Macaca mulatta SLIT and NTRK-like protein 1 (SLITRK1) [F6S8N3]

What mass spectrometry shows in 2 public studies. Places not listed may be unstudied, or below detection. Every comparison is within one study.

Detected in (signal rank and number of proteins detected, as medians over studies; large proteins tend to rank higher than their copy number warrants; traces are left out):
cerebrospinal fluid: no. 320 of 750 (1 study)
supramarginal gyrus: no. 3000 of 6200 (1 study)
hippocampus: no. 2900 of 5800 (1 study)
superior temporal gyrus: no. 3300 of 6000 (1 study)
frontal pole: no. 3500 of 6000 (1 study)